# Proximity interactome of BRD9-TurboID versus mCherry-TurboID in human A549 lung adenocarcinoma cells without interferon

BRD9 is a bromodomain protein that defines the non-canonical BAF (ncBAF) SWI/SNF chromatin-remodelling complex, and it was found to be needed for full expression of interferon-stimulated genes. Here A549 cells stably expressed BRD9 fused to TurboID, an engineered biotin ligase that tags proteins within a few nanometres, and were given biotin for 30 minutes without interferon. Biotinylated proteins were captured on streptavidin beads and compared with cells expressing mCherry-TurboID, a control for background labelling by the free enzyme; the control combines cells with and without IFN-α2.

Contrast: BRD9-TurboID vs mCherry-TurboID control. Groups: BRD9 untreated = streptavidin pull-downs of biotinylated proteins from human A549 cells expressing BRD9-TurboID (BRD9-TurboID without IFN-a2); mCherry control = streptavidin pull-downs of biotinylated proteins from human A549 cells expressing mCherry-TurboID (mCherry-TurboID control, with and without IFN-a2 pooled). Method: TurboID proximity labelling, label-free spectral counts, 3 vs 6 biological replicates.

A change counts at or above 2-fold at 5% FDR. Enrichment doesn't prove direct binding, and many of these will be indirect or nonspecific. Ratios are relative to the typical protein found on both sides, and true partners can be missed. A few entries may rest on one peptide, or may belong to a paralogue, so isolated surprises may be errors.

Of 3664 proteins compared, 281 were enriched.

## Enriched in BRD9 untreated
CHD3 (Chromodomain-helicase-DNA-binding protein 3): 37×; CHD8 (Chromodomain-helicase-DNA-binding protein 8): 36×; EP400 (E1A-binding protein p400): 29×; COIL (Coilin): 27×; TCERG1 (Transcription elongation regulator 1): 26×; UBTF (Nucleolar transcription factor 1): 23×; CHD6 (Chromodomain-helicase-DNA-binding protein 6): 20×; BRD2 (Bromodomain-containing protein 2): 20×; CTR9 (RNA polymerase-associated protein CTR9 homolog): 19×; SMARCD3 (SWI/SNF-related matrix-associated actin-dependent regulator of chromatin subfamily D member 3): 17×; NCOA3 (Nuclear receptor coactivator 3): 17×; AFF1 (AF4/FMR2 family member 1): 17×; SMARCC2 (SWI/SNF complex subunit SMARCC2): 16×; UBR5 (E3 ubiquitin-protein ligase UBR5): 15×; TAF1 (Transcription initiation factor TFIID subunit 1): 15×; TRIM33 (E3 ubiquitin-protein ligase TRIM33): 15×; PHF8 (Histone lysine demethylase PHF8): 14×.
ZC3H18 (Zinc finger CCCH domain-containing protein 18): 14×; ZNF318 (Zinc finger protein 318): 13×; SGO2 (Shugoshin 2): 13×; BRD4 (Bromodomain-containing protein 4): 13×; ZNF592 (Zinc finger protein 592): 13×; NRIP1 (Nuclear receptor-interacting protein 1): 13×; USP34 (Ubiquitin carboxyl-terminal hydrolase 34): 13×; BPTF (Nucleosome-remodeling factor subunit BPTF): 13×; ARID1B (AT-rich interactive domain-containing protein 1B): 12×; ESF1 (ESF1 homolog): 12×; EMSY (BRCA2-interacting transcriptional repressor EMSY): 12×; SFSWAP (Splicing factor, suppressor of white-apricot homolog): 12×; BLM (RecQ-like DNA helicase BLM): 11×; NIPBL (Nipped-B-like protein): 11×; ZCCHC8 (Zinc finger CCHC domain-containing protein 8): 11×; GTF3C1 (General transcription factor 3C polypeptide 1): 11×; MTA1 (Metastasis-associated protein MTA1): 11×.
RNF20 (E3 ubiquitin-protein ligase BRE1A): 10×; NSD3 (Histone-lysine N-methyltransferase NSD3): 10×; ERCC5 (DNA excision repair protein ERCC-5): 10×; ZMYM4 (Zinc finger MYM-type protein 4): 10×; TXNL1 (Thioredoxin-like protein 1): 10×; GTF3C3 (General transcription factor 3C polypeptide 3): 9.8×; BAZ1B (Tyrosine-protein kinase BAZ1B): 9.5×; SETD1A (Histone-lysine N-methyltransferase SETD1A): 9.4×; ZHX2 (Zinc fingers and homeoboxes protein 2): 9.3×; ASH1L (Histone-lysine N-methyltransferase ASH1L): 9.1×; GPATCH8 (G patch domain-containing protein 8): 9.1×; NCOR1 (Nuclear receptor corepressor 1): 8.9×; RSBN1L (Lysine-specific demethylase RSBN1L): 8.8×; MGA (MAX gene-associated protein): 8.8×; NOC3L (Nucleolar complex protein 3 homolog): 8.7×; WRNIP1 (ATPase WRNIP1): 8.6×; EP300 (Histone acetyltransferase p300): 8.6×.
CLASRP (CLK4-associating serine/arginine rich protein): 8.5×; ARID4B (AT-rich interactive domain-containing protein 4B): 8.4×; NCBP3 (Nuclear cap-binding protein subunit 3): 8.4×; PAF1 (RNA polymerase II-associated factor 1 homolog): 8.3×; ATRX (Transcriptional regulator ATRX): 8.2×; DDX23 (Probable ATP-dependent RNA helicase DDX23): 8×; ZMYND8 (MYND-type zinc finger-containing chromatin reader ZMYND8): 8×; WAC (WW domain-containing adapter protein with coiled-coil): 7.9×; KIF4A (Chromosome-associated kinesin KIF4A): 7.9×; L3MBTL3 (Lethal(3)malignant brain tumor-like protein 3): 7.9×; ACTL6A (Actin-like protein 6A): 7.9×; WIZ (Protein Wiz): 7.8×; MED12 (Mediator of RNA polymerase II transcription subunit 12): 7.7×; MCM10 (Protein MCM10 homolog): 7.7×; ESS2 (Splicing factor ESS-2 homolog): 7.6×; HJURP (Holliday junction recognition protein): 7.6×; MIDEAS (Mitotic deacetylase-associated SANT domain protein): 7.5×.
SUPT5H (Transcription elongation factor SPT5): 7.5×; AATF (Protein AATF): 7.5×; AFF4 (AF4/FMR2 family member 4): 7.5×; DKC1 (H/ACA ribonucleoprotein complex subunit DKC1): 7.4×; KMT2A (Histone-lysine N-methyltransferase 2A): 7.4×; ZFC3H1 (Zinc finger C3H1 domain-containing protein): 7.1×; C15orf39 (Uncharacterized protein C15orf39): 7.1×; TRIM24 (Transcription intermediary factor 1-alpha): 7×; JMJD1C (Probable JmjC domain-containing histone demethylation protein 2C): 6.9×; CIC (Protein capicua homolog): 6.9×; USP36 (Ubiquitin carboxyl-terminal hydrolase 36): 6.8×; NFRKB (Nuclear factor related to kappa-B-binding protein): 6.8×; DNTTIP2 (Deoxynucleotidyltransferase terminal-interacting protein 2): 6.8×; TAF4 (Transcription initiation factor TFIID subunit 4): 6.7×; BMS1 (Ribosome biogenesis protein BMS1 homolog): 6.7×; USP42 (Ubiquitin carboxyl-terminal hydrolase 42): 6.7×; MED15 (Mediator of RNA polymerase II transcription subunit 15): 6.6×.
ZNF629 (Zinc finger protein 629): 6.5×; ARID2 (AT-rich interactive domain-containing protein 2): 6.4×; BAZ2B (Bromodomain adjacent to zinc finger domain protein 2B): 6.4×; PHF21A (PHD finger protein 21A): 6.4×; NCOA2 (Nuclear receptor coactivator 2): 6.3×; DHX16 (Pre-mRNA-splicing factor ATP-dependent RNA helicase DHX16): 6.3×; CHD1L (Chromodomain-helicase-DNA-binding protein 1-like): 6.3×; CUX1 (Homeobox protein cut-like 1): 6.3×; BEND3 (BEN domain-containing protein 3): 6.2×; NOLC1 (Nucleolar and coiled-body phosphoprotein 1): 6.2×; SUPT6H (Transcription elongation factor SPT6): 6.1×; PHF3 (PHD finger protein 3): 6.1×; GATAD2A (Transcriptional repressor p66-alpha): 6.1×; BRF1 (Transcription factor IIIB 90 kDa subunit): 6.1×; TOP2A (DNA topoisomerase 2-alpha): 6×; SMARCE1 (SWI/SNF-related matrix-associated actin-dependent regulator of chromatin subfamily E member 1): 5.9×; GTF2F1 (General transcription factor IIF subunit 1): 5.9×.
FN1 (Fibronectin): 5.8×; TAF5L (TAF5-like RNA polymerase II p300/CBP-associated factor-associated factor 65 kDa subunit 5L): 5.8×; MED23 (Mediator of RNA polymerase II transcription subunit 23): 5.7×; MTA2 (Metastasis-associated protein MTA2): 5.7×; ZBTB21 (Zinc finger and BTB domain-containing protein 21): 5.7×; DCLRE1A (DNA cross-link repair 1A protein): 5.7×; GSE1 (Genetic suppressor element 1): 5.6×; SMARCA5 (SWI/SNF-related matrix-associated actin-dependent regulator of chromatin subfamily A member 5): 5.6×; PRR12 (Proline-rich protein 12): 5.4×; ERICH1 (Glutamate-rich protein 1): 5.4×; PES1 (Pescadillo homolog): 5.4×; IFI16 (Gamma-interferon-inducible protein 16): 5.4×; TASOR (Protein TASOR): 5.3×; RAI1 (Retinoic acid-induced protein 1): 5.3×; SLU7 (Pre-mRNA-splicing factor SLU7): 5.2×; RNF169 (E3 ubiquitin-protein ligase RNF169): 5.2×; POLD3 (DNA polymerase delta subunit 3): 5.1×.
NOP56 (Nucleolar protein 56): 5.1×; CDK13 (Cyclin-dependent kinase 13): 5.1×; CDC5L (Cell division cycle 5-like protein): 5.1×; SUPT16H (FACT complex subunit SPT16): 5.1×; NAB1 (NGFI-A-binding protein 1): 5×; RAVER1 (Ribonucleoprotein PTB-binding 1): 5×; ARHGAP11A (Rho GTPase-activating protein 11A): 5×; NCOR2 (Nuclear receptor corepressor 2): 4.8×; RBBP6 (E3 ubiquitin-protein ligase RBBP6): 4.8×; RBM33 (RNA-binding protein 33): 4.7×; DIDO1 (Death-inducer obliterator 1): 4.7×; NSD2 (Histone-lysine N-methyltransferase NSD2): 4.6×; WDR83 (WD repeat domain-containing protein 83): 4.6×; SMARCA1 (SWI/SNF-related matrix-associated actin-dependent regulator of chromatin subfamily A member 1): 4.6×; BBX (HMG box transcription factor BBX): 4.6×; NOP58 (Nucleolar protein 58): 4.6×; ELOA (Elongin-A): 4.5×.
NCOA6 (Nuclear receptor coactivator 6): 4.5×; CDK12 (Cyclin-dependent kinase 12): 4.5×; UTP14A (U3 small nucleolar RNA-associated protein 14 homolog A): 4.5×; ZNF280D (Zinc finger protein 280D): 4.4×; CDK11B (Cyclin-dependent kinase 11B): 4.3×; PHRF1 (PHD and RING finger domain-containing protein 1): 4.3×; DHX8 (ATP-dependent RNA helicase DHX8): 4.3×; RBM39 (RNA-binding protein 39): 4.3×; PRP4K (Serine/threonine-protein kinase PRP4 homolog): 4.2×; ZBTB33 (Transcriptional regulator Kaiso): 4.2×; RBM27 (RNA-binding protein 27): 4.2×; INCENP (Inner centromere protein): 4.2×; SUGP1 (SURP and G-patch domain-containing protein 1): 4.1×; BCOR (BCL-6 corepressor): 4×; PARN (Poly(A)-specific ribonuclease PARN): 4×; ILF3 (Interleukin enhancer-binding factor 3): 4×; RBM17 (Splicing factor 45): 4×.
CCNT1 (Cyclin-T1): 4×; PRPF6 (Pre-mRNA-processing factor 6): 3.9×; EHMT1 (Histone-lysine N-methyltransferase EHMT1): 3.9×; QSER1 (Glutamine and serine-rich protein 1): 3.9×; GNL2 (Nucleolar GTP-binding protein 2): 3.9×; TCOF1 (Treacle protein): 3.9×; ZNF217 (Zinc finger protein 217): 3.8×; SETX (Probable helicase senataxin): 3.8×; TAF6L (TAF6-like RNA polymerase II p300/CBP-associated factor-associated factor 65 kDa subunit 6L): 3.8×; BRCA1 (Breast cancer type 1 susceptibility protein): 3.8×; PDS5A (Sister chromatid cohesion protein PDS5 homolog A): 3.7×; TLK2 (Serine/threonine-protein kinase tousled-like 2): 3.7×; BRIP1 (Fanconi anemia group J protein): 3.7×; ARNT (Aryl hydrocarbon receptor nuclear translocator): 3.6×; SPTY2D1 (Protein SPT2 homolog): 3.6×; LMNA (Prelamin-A/C): 3.6×; MKI67 (Proliferation marker protein Ki-67): 3.6×.
BCLAF1 (Bcl-2-associated transcription factor 1): 3.5×; ACIN1 (Apoptotic chromatin condensation inducer in the nucleus): 3.5×; SBNO1 (Protein strawberry notch homolog 1): 3.5×; NKRF (NF-kappa-B-repressing factor): 3.5×; HLTF (Helicase-like transcription factor): 3.5×; LRWD1 (Leucine-rich repeat and WD repeat-containing protein 1): 3.4×; PTGR1 (Prostaglandin reductase 1): 3.4×; TPR (Nucleoprotein TPR): 3.3×; NOP2 (28S rRNA (cytosine(4447)-C(5))-methyltransferase): 3.3×; MED1 (Mediator of RNA polymerase II transcription subunit 1): 3.3×; KIF22 (Kinesin-like protein KIF22): 3.3×; ZNF609 (Zinc finger protein 609): 3.3×; CSNK2A2 (Casein kinase II subunit alpha'): 3.3×; INTS12 (Integrator complex subunit 12): 3.3×; NUMA1 (Nuclear mitotic apparatus protein 1): 3.2×; KNOP1 (Lysine-rich nucleolar protein 1): 3.2×; GATAD2B (Transcriptional repressor p66-beta): 3.2×.
LIG3 (DNA ligase 3): 3.2×; SRRM1 (Serine/arginine repetitive matrix protein 1): 3.2×; BOP1 (Ribosome biogenesis protein BOP1): 3.1×; CDCA2 (Cell division cycle-associated protein 2): 3.1×; TEX10 (Testis-expressed protein 10): 3.1×; DDX24 (ATP-dependent RNA helicase DDX24): 3.1×; SSRP1 (FACT complex subunit SSRP1): 3.1×; CSNK2A1 (Casein kinase II subunit alpha): 3×; RAD50 (DNA repair protein RAD50): 3×; SUGP2 (SURP and G-patch domain-containing protein 2): 2.9×; SRRM2 (Serine/arginine repetitive matrix protein 2): 2.9×; TAF6 (Transcription initiation factor TFIID subunit 6): 2.9×; SON (Protein SON): 2.9×; LIN54 (Protein lin-54 homolog): 2.8×; GTF2I (General transcription factor II-I): 2.8×; FTSJ3 (pre-rRNA 2'-O-ribose RNA methyltransferase FTSJ3): 2.8×; RBM10 (RNA-binding protein 10): 2.7×.
POGZ (Pogo transposable element with ZNF domain): 2.7×; CHERP (Calcium homeostasis endoplasmic reticulum protein): 2.7×; BUD13 (BUD13 homolog): 2.7×; NSRP1 (Nuclear speckle splicing regulatory protein 1): 2.7×; TRIP12 (E3 ubiquitin-protein ligase TRIP12): 2.7×; POP1 (Ribonucleases P/MRP protein subunit POP1): 2.7×; ZNF687 (Zinc finger protein 687): 2.7×; POLA1 (DNA polymerase alpha catalytic subunit): 2.6×; H4C1 (Histone H4): 2.5×; INTS13 (Integrator complex subunit 13): 2.5×; WDR70 (WD repeat-containing protein 70): 2.5×; PRPF3 (U4/U6 small nuclear ribonucleoprotein Prp3): 2.5×; BOD1L1 (Biorientation of chromosomes in cell division protein 1-like 1): 2.5×; MCCC1 (Methylcrotonoyl-CoA carboxylase subunit alpha, mitochondrial): 2.5×; GTF2E1 (General transcription factor IIE subunit 1): 2.4×; NCL (Nucleolin): 2.4×; CCAR2 (Cell cycle and apoptosis regulator protein 2): 2.4×.
RPRD2 (Regulation of nuclear pre-mRNA domain-containing protein 2): 2.4×; ALDH3A1 (Aldehyde dehydrogenase, dimeric NADP-preferring): 2.4×; THRAP3 (Thyroid hormone receptor-associated protein 3): 2.4×; DDX52 (Probable ATP-dependent RNA helicase DDX52): 2.4×; RBM25 (RNA-binding protein 25): 2.3×; BCL9L (B-cell CLL/lymphoma 9-like protein): 2.3×; U2SURP (U2 snRNP-associated SURP motif-containing protein): 2.3×; MLH1 (DNA mismatch repair protein Mlh1): 2.3×; CDC73 (Parafibromin): 2.3×; CPSF7 (Cleavage and polyadenylation specificity factor subunit 7): 2.3×; SNW1 (SNW domain-containing protein 1): 2.3×; MYBBP1A (Myb-binding protein 1A): 2.3×; NPM1 (Nucleophosmin): 2.2×; ORC2 (Origin recognition complex subunit 2): 2.2×; ZNF638 (Zinc finger protein 638): 2.2×; RTF1 (RNA polymerase-associated protein RTF1 homolog): 2.2×; TRIM28 (Transcription intermediary factor 1-beta): 2.2×.
PRPF40A (Pre-mRNA-processing factor 40 homolog A): 2.2×; CMTR1 (Cap-specific mRNA (nucleoside-2'-O-)-methyltransferase 1): 2.2×; FIP1L1 (Pre-mRNA 3'-end-processing factor FIP1): 2.1×; PARP1 (Poly [ADP-ribose] polymerase 1): 2.1×; PPM1G (Protein phosphatase 1G): 2.1×; ZFP91 (E3 ubiquitin-protein ligase ZFP91): 2×; DDX46 (Probable ATP-dependent RNA helicase DDX46): 2×; PCCA (Propionyl-CoA carboxylase alpha chain, mitochondrial): 2×; ZNF148 (Zinc finger protein 148): 2×; HELLS (Lymphoid-specific helicase): 2×.

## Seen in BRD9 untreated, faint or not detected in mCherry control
BRD9 (Bromodomain-containing protein 9): 3/3 replicates; CHD1 (Chromodomain-helicase-DNA-binding protein 1): 3/3 replicates; CHD9 (Chromodomain-helicase-DNA-binding protein 9): 3/3 replicates; BICRA (BRD4-interacting chromatin-remodeling complex-associated protein): 3/3 replicates; SMARCA2 (SWI/SNF-related matrix-associated actin-dependent regulator of chromatin subfamily A member 2): 3/3 replicates; SETD2 (Histone-lysine N-methyltransferase SETD2): 3/3 replicates; CLSPN (Claspin): 3/3 replicates; TNRC18 (Trinucleotide repeat-containing gene 18 protein): 3/3 replicates; SCAF11 (Protein SCAF11): 3/3 replicates; ANKRD11 (Ankyrin repeat domain-containing protein 11): 3/3 replicates; DDX41 (Probable ATP-dependent RNA helicase DDX41): 3/3 replicates; PNN (Pinin): 3/3 replicates; ZBTB10 (Zinc finger and BTB domain-containing protein 10): 3/3 replicates; DCAF5 (DDB1- and CUL4-associated factor 5): 3/3 replicates; ZNF532 (Zinc finger protein 532): 3/3 replicates; SDE2 (Splicing regulator SDE2): 3/3 replicates; GTF3C5 (General transcription factor 3C polypeptide 5): 3/3 replicates; SMARCD1 (SWI/SNF-related matrix-associated actin-dependent regulator of chromatin subfamily D member 1): 3/3 replicates; BCORL1 (BCL-6 corepressor-like protein 1): 3/3 replicates; SIN3A (Paired amphipathic helix protein Sin3a): 3/3 replicates; HDGFL2 (Hepatoma-derived growth factor-related protein 2): 3/3 replicates; POGK (Pogo transposable element with KRAB domain): 3/3 replicates; ZFHX3 (Zinc finger homeobox protein 3): 3/3 replicates; YEATS2 (YEATS domain-containing protein 2): 3/3 replicates.
BICRAL (BRD4-interacting chromatin-remodeling complex-associated protein-like): 3/3 replicates; PCF11 (Pre-mRNA cleavage complex 2 protein Pcf11): 3/3 replicates; RNF40 (E3 ubiquitin-protein ligase BRE1B): 3/3 replicates; RING1 (E3 ubiquitin-protein ligase RING1): 3/3 replicates; CBX4 (E3 SUMO-protein ligase CBX4): 3/3 replicates; SMARCC1 (SWI/SNF complex subunit SMARCC1): 3/3 replicates; LEO1 (RNA polymerase-associated protein LEO1): 3/3 replicates; MED26 (Mediator of RNA polymerase II transcription subunit 26): 3/3 replicates; KDM1A (Lysine-specific histone demethylase 1A): 3/3 replicates.

The most enriched proteins are chromatin and transcription regulators, including ncBAF and SWI/SNF subunits (SMARCD3, SMARCC2, SMARCA2, BICRA, also called GLTSCR1), the bromodomain proteins BRD2 and BRD4, and several CHD-family remodellers. Proximity labelling marks neighbours as well as direct binding partners. Because BRD9 sits in the nucleus while the mCherry control is spread through the cell, nuclear proteins as a class tend to favour the BRD9 side.